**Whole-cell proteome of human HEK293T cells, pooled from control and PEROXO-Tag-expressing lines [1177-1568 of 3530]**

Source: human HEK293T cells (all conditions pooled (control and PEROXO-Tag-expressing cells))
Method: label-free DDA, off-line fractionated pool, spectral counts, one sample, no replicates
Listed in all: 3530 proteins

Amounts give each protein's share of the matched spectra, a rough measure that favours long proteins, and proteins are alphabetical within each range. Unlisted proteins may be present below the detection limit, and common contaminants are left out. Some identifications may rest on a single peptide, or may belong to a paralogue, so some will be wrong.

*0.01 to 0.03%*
symbol	description
AAR2	Protein AAR2 homolog
AASS	Alpha-aminoadipic semialdehyde synthase, mitochondrial
ABCB7	Iron-sulfur clusters transporter ABCB7, mitochondrial
ABHD14B	Putative protein-lysine deacylase ABHD14B
ACAA2	3-ketoacyl-CoA thiolase, mitochondrial
ACACA	Acetyl-CoA carboxylase 1
ACBD3	Golgi resident protein GCP60
ACO1	Cytoplasmic aconitate hydratase
ACP1	Low molecular weight phosphotyrosine protein phosphatase
ADD1	Alpha-adducin
AHNAK	Neuroblast differentiation-associated protein AHNAK
AK3	GTP:AMP phosphotransferase AK3, mitochondrial
AKR7A2	Aflatoxin B1 aldehyde reductase member 2
ALDH1B1	Aldehyde dehydrogenase X, mitochondrial
ALDH1L2	Mitochondrial 10-formyltetrahydrofolate dehydrogenase
ALYREF	THO complex subunit 4
ANAPC7	Anaphase-promoting complex subunit 7
ANKRD17	Ankyrin repeat domain-containing protein 17
AP1M1	AP-1 complex subunit mu-1
AP3D1	AP-3 complex subunit delta-1
APMAP	Adipocyte plasma membrane-associated protein
ARHGAP17	Rho GTPase-activating protein 17
ARL3	ADP-ribosylation factor-like protein 3
ARL8A	ADP-ribosylation factor-like protein 8A
ARPC4	Actin-related protein 2/3 complex subunit 4
ATP13A1	Endoplasmic reticulum transmembrane helix translocase
ATP5ME	ATP synthase F(0) complex subunit e, mitochondrial
ATP5MG	ATP synthase F(0) complex subunit g, mitochondrial
ATP5PD	ATP synthase peripheral stalk subunit d, mitochondrial
ATXN2	Ataxin-2
BICD2	Protein bicaudal D homolog 2
BLVRA	Biliverdin reductase A
BRIX1	Ribosome biogenesis protein BRX1 homolog
BTF3	Transcription factor BTF3
CAPZA2	F-actin-capping protein subunit alpha-2
CAT	Catalase
CDC27	Cell division cycle protein 27 homolog
CDK2	Cyclin-dependent kinase 2
CDKN2AIP	CDKN2A-interacting protein
CELF1	CUGBP Elav-like family member 1
CFL2	Cofilin-2
CGGBP1	CGG triplet repeat-binding protein 1
CHD8	Chromodomain-helicase-DNA-binding protein 8
CHLSN	Protein cholesin
CHMP2A	Charged multivesicular body protein 2a
CHMP4B	Charged multivesicular body protein 4b
CIRBP	Cold-inducible RNA-binding protein
CLPP	ATP-dependent Clp protease proteolytic subunit, mitochondrial
CLTB	Clathrin light chain B
CMTR1	Cap-specific mRNA (nucleoside-2'-O-)-methyltransferase 1
CNDP2	Cytosolic non-specific dipeptidase
CNN3	Calponin-3
CNOT10	CCR4-NOT transcription complex subunit 10
COPS3	COP9 signalosome complex subunit 3
COX6B1	Cytochrome c oxidase subunit 6B1
CPSF3	Cleavage and polyadenylation specificity factor subunit 3
CREBBP	CREB-binding protein
CTNNA1	Catenin alpha-1
CWC22	Pre-mRNA-splicing factor CWC22 homolog
CXADR	Coxsackievirus and adenovirus receptor
DBN1	Drebrin
DBT	Lipoamide acyltransferase component of branched-chain alpha-keto acid dehydrogenase complex, mitochondrial
DCAF1	DDB1- and CUL4-associated factor 1
DDAH1	N(G),N(G)-dimethylarginine dimethylaminohydrolase 1
DDT	D-dopachrome decarboxylase
DDX23	Probable ATP-dependent RNA helicase DDX23
DDX47	Probable ATP-dependent RNA helicase DDX47
DHFR	Dihydrofolate reductase
DHX36	ATP-dependent DNA/RNA helicase DHX36
DHX38	Pre-mRNA-splicing factor ATP-dependent RNA helicase PRP16
DNAJA3	DnaJ homolog subfamily A member 3, mitochondrial
DNAJC2	DnaJ homolog subfamily C member 2
DPCD	Protein DPCD
DROSHA	Ribonuclease 3
DTYMK	Thymidylate kinase
EARS2	Nondiscriminating glutamyl-tRNA synthetase EARS2, mitochondrial
EBNA1BP2	Probable rRNA-processing protein EBP2
EFHD2	EF-hand domain-containing protein D2
EIF1AX	Eukaryotic translation initiation factor 1A, X-chromosomal
EIF2B1	Translation initiation factor eIF2B subunit alpha
EIF3M	Eukaryotic translation initiation factor 3 subunit M
EPS15L1	Epidermal growth factor receptor substrate 15-like 1
ERLIN2	Erlin-2
ERO1A	ERO1-like protein alpha
EXOC8	Exocyst complex component 8
EXOSC4	Exosome complex component RRP41
EXOSC6	Exosome complex component MTR3
FABP5	Fatty acid-binding protein 5
FAF1	FAS-associated factor 1
FAM114A2	Protein FAM114A2
FAM120A	Constitutive coactivator of PPAR-gamma-like protein 1
FAM3C	Protein FAM3C
FANCD2	Fanconi anemia group D2 protein
FAU	Ubiquitin-like FUBI-ribosomal protein eS30 fusion protein
FDFT1	Squalene synthase
FDPS	Farnesyl pyrophosphate synthase
FDXR	NADPH:adrenodoxin oxidoreductase, mitochondrial
FKBP8	Peptidyl-prolyl cis-trans isomerase FKBP8
FMR1	Fragile X messenger ribonucleoprotein 1
FXR1	RNA-binding protein FXR1
G3BP2	Ras GTPase-activating protein-binding protein 2
G6PD	Glucose-6-phosphate 1-dehydrogenase
GATAD2B	Transcriptional repressor p66-beta
GEMIN4	Gem-associated protein 4
GHITM	Growth hormone-inducible transmembrane protein
GINS3	DNA replication complex GINS protein PSF3
GIPC1	PDZ domain-containing protein GIPC1
GLMN	Glomulin
GMPPA	Mannose-1-phosphate guanylyltransferase regulatory subunit alpha
GNA13	Guanine nucleotide-binding protein subunit alpha-13
GNE	Bifunctional UDP-N-acetylglucosamine 2-epimerase/N-acetylmannosamine kinase
GNL2	Nucleolar GTP-binding protein 2
GNS	N-acetylglucosamine-6-sulfatase
GPATCH4	G patch domain-containing protein 4
GPKOW	G-patch domain and KOW motifs-containing protein
GRWD1	Glutamate-rich WD repeat-containing protein 1
GSR	Glutathione reductase, mitochondrial
GSTM2	Glutathione S-transferase Mu 2
GTF3C4	General transcription factor 3C polypeptide 4
GTPBP1	GTP-binding protein 1
H1-0	Histone H1.0
H2AC4/H2AC1	Histone H2A type 1-B/E
HBS1L	HBS1-like protein
HCCS	Holocytochrome c-type synthase
HEATR3	HEAT repeat-containing protein 3
HEXA	Beta-hexosaminidase subunit alpha
HGS	Hepatocyte growth factor-regulated tyrosine kinase substrate
HINT1	Adenosine 5'-monophosphoramidase HINT1
HLA-C	HLA class I histocompatibility antigen, C alpha chain
HLTF	Helicase-like transcription factor
HMGCL	Hydroxymethylglutaryl-CoA lyase, mitochondrial
HMGCS1	Hydroxymethylglutaryl-CoA synthase, cytoplasmic
HMGN1	Non-histone chromosomal protein HMG-14
HNRNPA3	Heterogeneous nuclear ribonucleoprotein A3
HNRNPAB	Heterogeneous nuclear ribonucleoprotein A/B
HNRNPDL	Heterogeneous nuclear ribonucleoprotein D-like
HP1BP3	Heterochromatin protein 1-binding protein 3
HSDL2	Hydroxysteroid dehydrogenase-like protein 2
IKBIP	Inhibitor of nuclear factor kappa-B kinase-interacting protein
IMPA1	Inositol monophosphatase 1
IMPDH1	Inosine-5'-monophosphate dehydrogenase 1
IPO9	Importin-9
IQGAP2	Ras GTPase-activating-like protein IQGAP2
IRF2BP1	Interferon regulatory factor 2-binding protein 1
ISOC1	Isochorismatase domain-containing protein 1
IVD	Isovaleryl-CoA dehydrogenase, mitochondrial
KDELR2	ER lumen protein-retaining receptor 2
KIF2C	Kinesin-like protein KIF2C
KLC2	Kinesin light chain 2
KRI1	Protein KRI1 homolog
KRT8	Keratin, type II cytoskeletal 8
LAS1L	Ribosomal biogenesis protein LAS1L
LELP1	Late cornified envelope-like proline-rich protein 1
LIG1	DNA ligase 1
LPCAT1	Lysophosphatidylcholine acyltransferase 1
LRBA	Lipopolysaccharide-responsive and beige-like anchor protein
LSM14A	Protein LSM14 homolog A
LSM4	U6 snRNA-associated Sm-like protein LSm4
LSM6	U6 snRNA-associated Sm-like protein LSm6
LSM8	U6 snRNA-associated Sm-like protein LSm8
LTV1	Protein LTV1 homolog
M6PR	Cation-dependent mannose-6-phosphate receptor
MACF1	Microtubule-actin cross-linking factor 1, isoforms 1/2/3/4/5
MAGT1	Dolichyl-diphosphooligosaccharide--protein glycosyltransferase subunit MAGT1
MAP1B	Microtubule-associated protein 1B
MAP7D1	MAP7 domain-containing protein 1
MAPK3	Mitogen-activated protein kinase 3
MCTS1	Malignant T-cell-amplified sequence 1
MED1	Mediator of RNA polymerase II transcription subunit 1
MEPCE	7SK snRNA methylphosphate capping enzyme
MGME1	Mitochondrial genome maintenance exonuclease 1
MIPEP	Mitochondrial intermediate peptidase
MLEC	Malectin
MMS19	MMS19 nucleotide excision repair protein homolog
MORF4L2	Mortality factor 4-like protein 2
MPP1	55 kDa erythrocyte membrane protein
MRE11	Double-strand break repair protein MRE11
MRPL41	Large ribosomal subunit protein mL41
MRPL9	Large ribosomal subunit protein bL9m
MRPS15	Small ribosomal subunit protein uS15m
MRPS18B	Small ribosomal subunit protein mS40
MRPS2	Small ribosomal subunit protein uS2m
MRPS26	Small ribosomal subunit protein mS26
MRPS31	Small ribosomal subunit protein mS31
MRPS34	Small ribosomal subunit protein mS34
MRPS7	Small ribosomal subunit protein uS7m
MT-CO2	Cytochrome c oxidase subunit 2
MTHFD2	Bifunctional methylenetetrahydrofolate dehydrogenase/cyclohydrolase, mitochondrial
MTX1	Metaxin-1
MYDGF	Myeloid-derived growth factor
NAA50	N-alpha-acetyltransferase 50
NAE1	NEDD8-activating enzyme E1 regulatory subunit
NDUFA10	NADH dehydrogenase [ubiquinone] 1 alpha subcomplex subunit 10, mitochondrial
NDUFA13	NADH dehydrogenase [ubiquinone] 1 alpha subcomplex subunit 13
NDUFA7	NADH dehydrogenase [ubiquinone] 1 alpha subcomplex subunit 7
NDUFA9	NADH dehydrogenase [ubiquinone] 1 alpha subcomplex subunit 9, mitochondrial
NDUFAF4	NADH dehydrogenase [ubiquinone] 1 alpha subcomplex assembly factor 4
NDUFS2	NADH dehydrogenase [ubiquinone] iron-sulfur protein 2, mitochondrial
NDUFS7	NADH dehydrogenase [ubiquinone] iron-sulfur protein 7, mitochondrial
NDUFV2	NADH dehydrogenase [ubiquinone] flavoprotein 2, mitochondrial
NEK9	Serine/threonine-protein kinase Nek9
NELFA	Negative elongation factor A
NELFB	Negative elongation factor B
NHERF2	Na(+)/H(+) exchange regulatory cofactor NHE-RF2
NIPSNAP1	Protein NipSnap homolog 1
NIPSNAP3A	Protein NipSnap homolog 3A
NKRF	NF-kappa-B-repressing factor
NOB1	RNA-binding protein NOB1
NOP2	28S rRNA (cytosine(4447)-C(5))-methyltransferase
NPTN	Neuroplastin
NT5DC1	5'-nucleotidase domain-containing protein 1
NT5DC2	5'-nucleotidase domain-containing protein 2
NUCB2	Nucleobindin-2
NUP50	Nuclear pore complex protein Nup50
NUP85	Nuclear pore complex protein Nup85
NUP98	Nuclear pore complex protein Nup98-Nup96
OGA	Protein O-GlcNAcase
OGFR	Opioid growth factor receptor
PAFAH1B1	Platelet-activating factor acetylhydrolase IB subunit beta
PAK2	Serine/threonine-protein kinase PAK 2
PALS2	Protein PALS2
PAPSS1	Bifunctional 3'-phosphoadenosine 5'-phosphosulfate synthase 1
PDHX	Pyruvate dehydrogenase protein X component, mitochondrial
PDLIM7	PDZ and LIM domain protein 7
PDXP	Chronophin
PELO	Protein pelota homolog
PELP1	Proline-, glutamic acid- and leucine-rich protein 1
PES1	Pescadillo homolog
PFKL	ATP-dependent 6-phosphofructokinase, liver type
PGAM5	Serine/threonine-protein phosphatase PGAM5, mitochondrial
PGM3	Phosphoacetylglucosamine mutase
PLIN3	Perilipin-3
PLOD1	Procollagen-lysine,2-oxoglutarate 5-dioxygenase 1
PLS1	Plastin-1
PMPCA	Mitochondrial-processing peptidase subunit alpha
POGLUT3	Protein O-glucosyltransferase 3
POLD2	DNA polymerase delta subunit 2
POLE	DNA polymerase epsilon catalytic subunit A
POLR2C	DNA-directed RNA polymerase II subunit RPB3
POLR3A	DNA-directed RNA polymerase III subunit RPC1
POLR3B	DNA-directed RNA polymerase III subunit RPC2
PPA2	Inorganic pyrophosphatase 2, mitochondrial
PPP1R2	Protein phosphatase inhibitor 2
PPP1R7	Protein phosphatase 1 regulatory subunit 7
PPP3CA	Protein phosphatase 3 catalytic subunit alpha
PPP4R2	Serine/threonine-protein phosphatase 4 regulatory subunit 2
PRDX5	Peroxiredoxin-5, mitochondrial
PRPF31	U4/U6 small nuclear ribonucleoprotein Prp31
PRPSAP2	Phosphoribosyl pyrophosphate synthase-associated protein 2
PSMB2	Proteasome subunit beta type-2
PSMB4	Proteasome subunit beta type-4
PSMD9	26S proteasome non-ATPase regulatory subunit 9
PSME1	Proteasome activator complex subunit 1
PSME2	Proteasome activator complex subunit 2
PTK7	Inactive tyrosine-protein kinase 7
PTPN11	Tyrosine-protein phosphatase non-receptor type 11
PUM1	Pumilio homolog 1
PUS1	Pseudouridylate synthase 1 homolog
PUS7	Pseudouridylate synthase 7 homolog
QKI	KH domain-containing RNA-binding protein QKI
QRICH1	Transcriptional regulator QRICH1
RAB10	Ras-related protein Rab-10
RAB21	Ras-related protein Rab-21
RAB35	Ras-related protein Rab-35
RAB3GAP1	Rab3 GTPase-activating protein catalytic subunit
RAB3GAP2	Rab3 GTPase-activating protein non-catalytic subunit
RANBP3	Ran-binding protein 3
RAVER1	Ribonucleoprotein PTB-binding 1
RBM25	RNA-binding protein 25
RBM27	RNA-binding protein 27
RBM28	RNA-binding protein 28
RBM3	RNA-binding protein 3
RBM34	RNA-binding protein 34
RCC1	Regulator of chromosome condensation
RECQL	ATP-dependent DNA helicase Q1
RFC2	Replication factor C subunit 2
RFT1	Man(5)GlcNAc(2)-PP-dolichol translocation protein RFT1
RNF114	E3 ubiquitin-protein ligase RNF114
RNF214	RING finger protein 214
RPAP3	RNA polymerase II-associated protein 3
RPL11	Large ribosomal subunit protein uL5
RPL29	Large ribosomal subunit protein eL29
RPL9	Large ribosomal subunit protein uL6
RPP30	Ribonuclease P protein subunit p30
RPRD1B	Regulation of nuclear pre-mRNA domain-containing protein 1B
RPS26	Small ribosomal subunit protein eS26
RRM2	Ribonucleoside-diphosphate reductase subunit M2
RRP15	RRP15-like protein
RRP1B	Ribosomal RNA processing protein 1 homolog B
RRS1	Ribosome biogenesis regulatory protein homolog
RSU1	Ras suppressor protein 1
SAP18	Histone deacetylase complex subunit SAP18
SAR1A	Small COPII coat GTPase SAR1A
SCO2	Protein SCO2 homolog, mitochondrial
SDAD1	Protein SDA1 homolog
SDE2	Splicing regulator SDE2
SDHB	Succinate dehydrogenase [ubiquinone] iron-sulfur subunit, mitochondrial
SEC13	Protein SEC13 homolog
SEC23B	Protein transport protein Sec23B
SEPTIN2	Septin-2
SEPTIN8	Septin-8
SETD3	Actin-histidine N-methyltransferase
SIN3A	Paired amphipathic helix protein Sin3a
SKP1	S-phase kinase-associated protein 1
SMCHD1	Structural maintenance of chromosomes flexible hinge domain-containing protein 1
SMS	Spermine synthase
SNAP29	Synaptosomal-associated protein 29
SNRPC	U1 small nuclear ribonucleoprotein C
SNRPD1	Small nuclear ribonucleoprotein Sm D1
SNRPE	Small nuclear ribonucleoprotein E
SNRPGP15	Putative small nuclear ribonucleoprotein G-like protein 15
SNX1	Sorting nexin-1
SNX12	Sorting nexin-12
SOD1	Superoxide dismutase [Cu-Zn]
SOD2	Superoxide dismutase [Mn], mitochondrial
SPTBN2	Spectrin beta chain, non-erythrocytic 2
SPTLC1	Serine palmitoyltransferase 1
SRPK1	SRSF protein kinase 1
SRPRA	Signal recognition particle receptor subunit alpha
SSR4	Translocon-associated protein subunit delta
ST13P4	Putative protein FAM10A4
ST13P5	Putative protein FAM10A5
STAG2	Cohesin subunit SA-2
STT3B	Dolichyl-diphosphooligosaccharide--protein glycosyltransferase subunit STT3B
STX12	Syntaxin-12
STX18	Syntaxin-18
STX5	Syntaxin-5
SUMF2	Inactive C-alpha-formylglycine-generating enzyme 2
SUMO1	Small ubiquitin-related modifier 1
SUPV3L1	ATP-dependent RNA helicase SUPV3L1, mitochondrial
SURF4	Surfeit locus protein 4
TBCB	Tubulin-folding cofactor B
TCEAL4	Transcription elongation factor A protein-like 4
TECR	Very-long-chain enoyl-CoA reductase
TFIP11	Tuftelin-interacting protein 11
THUMPD3	tRNA (guanine(6)-N(2))-methyltransferase THUMP3
TIMELESS	Protein timeless homolog
TM4SF4	Transmembrane 4 L6 family member 4
TMED2	Transmembrane emp24 domain-containing protein 2
TMEM11	Transmembrane protein 11, mitochondrial
TMEM33	Transmembrane protein 33
TMF1	TATA element modulatory factor
TMX2	Thioredoxin-related transmembrane protein 2
TNKS1BP1	182 kDa tankyrase-1-binding protein
TOR1AIP2	Torsin-1A-interacting protein 2
TP53	Cellular tumor antigen p53
TPD52L2	Tumor protein D54
TRIP13	Pachytene checkpoint protein 2 homolog
TRMT1	tRNA (guanine(26)-N(2))-dimethyltransferase
TSNAX	Translin-associated protein X
TSPAN6	Tetraspanin-6
TST	Thiosulfate sulfurtransferase
TTC4	Tetratricopeptide repeat protein 4
TTLL12	Tubulin--tyrosine ligase-like protein 12
TUBA1C	Tubulin alpha-1C chain
TWF2	Twinfilin-2
TXNDC17	Thioredoxin domain-containing protein 17
TXNL1	Thioredoxin-like protein 1
UBAP2L	Ubiquitin-associated protein 2-like
UBE2E2	Ubiquitin-conjugating enzyme E2 E2
UBE2I	SUMO-conjugating enzyme UBC9
UBE2T	Ubiquitin-conjugating enzyme E2 T
UBL5	Ubiquitin-like protein 5
UBR5	E3 ubiquitin-protein ligase UBR5
UBXN1	UBX domain-containing protein 1
UCK2	Uridine-cytidine kinase 2
UFL1	E3 UFM1-protein ligase 1
UPF3B	Regulator of nonsense transcripts 3B
UQCRB	Cytochrome b-c1 complex subunit 7
UROD	Uroporphyrinogen decarboxylase
USP15	Ubiquitin carboxyl-terminal hydrolase 15
USP39	Ubiquitin carboxyl-terminal hydrolase 39
VAPB	Vesicle-associated membrane protein-associated protein B/C
VBP1	Prefoldin subunit 3
VDAC3	Non-selective voltage-gated ion channel VDAC3
VPS29	Vacuolar protein sorting-associated protein 29
VRK1	Serine/threonine-protein kinase VRK1
WBP11	WW domain-binding protein 11
WDR44	WD repeat-containing protein 44
WDR48	WD repeat-containing protein 48
WNK1	Serine/threonine-protein kinase WNK1
XPNPEP1	Xaa-Pro aminopeptidase 1
XPNPEP3	Xaa-Pro aminopeptidase 3
XPOT	Exportin-T
YARS2	Tyrosine--tRNA ligase, mitochondrial
YME1L1	ATP-dependent zinc metalloprotease YME1L1
ZC3H11A	Zinc finger CCCH domain-containing protein 11A
ZC3HC1	Zinc finger C3HC-type protein 1
ZFR	Zinc finger RNA-binding protein
ZNF24	Zinc finger protein 24
ZNF703	Zinc finger protein 703
ZW10	Centromere/kinetochore protein zw10 homolog